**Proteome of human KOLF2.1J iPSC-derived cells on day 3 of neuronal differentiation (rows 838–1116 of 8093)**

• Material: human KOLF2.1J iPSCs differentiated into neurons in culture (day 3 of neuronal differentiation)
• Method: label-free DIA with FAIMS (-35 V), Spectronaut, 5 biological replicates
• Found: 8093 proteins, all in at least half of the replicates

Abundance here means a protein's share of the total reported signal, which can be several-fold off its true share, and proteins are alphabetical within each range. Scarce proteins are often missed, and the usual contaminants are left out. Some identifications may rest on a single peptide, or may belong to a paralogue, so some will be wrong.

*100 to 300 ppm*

• AASDHPPT
• ACAA1
• ACP1
• ACTN4
• ACTR1B
• ADAM10
• ADD2
• ADISSP
• ADNP
• ADSS2
• AGFG1
• AHCYL2
• AHSA1
• AIFM1
• AK3
• ALDH16A1
• ALDH4A1
• ANKFY1
• ARID1A
• ARID3B
• ARL6IP6
• ASMTL
• ASNS
• ATP2B1
• ATXN10
• BCR
• BRD3
• BTF3
• CACYBP
• CAPN1
• CAPZA2
• CASK
• CCDC124
• CDK1
• CDK11B
• CEBPZ
• CELF2
• CLIC1
• CLNS1A
• CNPY2
• CORO1C
• CPNE3
• CPSF1
• CPSF6
• CSTF1
• CTCF
• CUL1
• CYFIP1
• CYP39A1
• CYRIB
• DBNL
• DCTN2
• DDAH2
• DDX19A
• DDX24
• DDX47
• DDX50
• DDX6
• DERA
• DERL2
• DHX30
• DKC1
• DNAJB1
• DOCK6
• DR1
• DTD1
• DTYMK
• DYNLL1/DYNLL2
• ECPAS
• EIF2A
• EIF2S2
• EIF3I
• EIF4A3
• EIF4E
• ELAVL3
• ELOVL5
• EMC1
• EMG1
• ENO3
• EPB41L2
• ERLIN1
• ERP44
• EXOSC10
• EXOSC2
• EXOSC6
• FDXR
• FIGNL1
• FKBP10
• FKBP1A
• FMNL2
• GALK1
• GEMIN5
• GFPT1
• GLB1
• GLG1
• GLRX3
• GLS
• GNA13
• GNAS
• GPC1
• GSN
• GSPT1
• GTPBP1
• H2AC4/H2AC11/H2AC7/…
• HKDC1
• HNRNPA0
• HNRNPF
• HNRNPLL
• HSP90AB4P
• HSPE1
• IDE
• IDI1
• IGF2R
• IQGAP1
• ISOC1
• KDM3B
• KHDRBS1
• KLC1
• KPNA4
• KRT18
• LAMA1
• LANCL1
• LAP3
• LARP7
• LAS1L
• LASP1
• LIG3
• LLGL1
• LMAN1
• LRRC59
• LUC7L2
• M6PR
• MAD2L1
• MANF
• MAP7D1
• MAT1A
• MAT2B
• ME2
• MLEC
• MRE11
• MRPL22
• MSMO1
• MSN
• MTHFD1L
• MYBBP1A
• MYEF2
• MYO1B
• MYO6
• NAGK
• NAPA
• NCAPG
• NCBP1
• NOSIP
• NPM1
• NSFL1C
• NUP107
• NUP214
• NUP50
• NUP54
• NXN
• OPA1
• OSBPL8
• PABPC1L2A
• PACSIN2
• PAF1
• PAK1
• PAK4
• PELP1
• PFKM
• PGM1
• PGRMC1
• PHF6
• PLAA
• PLCG1
• POLD1
• PPIB
• PPIL4
• PPM1G
• PPP1R7
• PPP2R5D
• PPP2R5E
• PPP5C
• PRPF3
• PRPF4
• PRPF40A
• PRPF6
• PSMA2
• PSMC5
• PSMD13
• PSMD5
• PTPA
• PYCR2
• RAB18
• RAB6A
• RAC3
• RAD21
• RAE1
• RANBP1
• RANBP3
• RBM10
• RBM17
• RBM25
• RBM26
• RBP1
• RCN2
• RDH11
• RFC2
• RNF114
• RNF40
• RNPS1
• RO60
• RPL39/RPL39P5
• RPL7L1
• RPS15A
• RPS18
• RRP1B
• S100A13
• SAE1
• SART1
• SCAF4
• SCAND3
• SEC22B
• SEC61A1
• SELL
• SH3PXD2B
• SKIC2
• SKP1
• SLC25A22
• SLC7A5
• SMAD2
• SMAD4
• SMARCC1
• SMARCD1
• SNRPA
• SNW1
• SON
• SPTBN1
• SRP72
• SRP9
• SRSF9
• SSR1
• STAT1
• SUGT1
• SUMO1
• SUN1
• TAGLN3
• TC2N
• TCERG1
• TEX10
• TFB1M
• TIMM44
• TJP1
• TLNRD1
• TMEM97
• TOMM70
• TOP2A
• TPM1
• TSFM
• TTLL12
• TUBA1C
• TXNL1
• UBA6
• UBAP2L
• UBE2L3
• UBXN4
• UHRF1
• USP39
• VKORC1
• VPS29
• WDR36
• WDR77
• XPNPEP1
• YEATS4
• YIPF5
• YLPM1
• ZMYND8
• ZNF428
• ZNF638
• ZNF706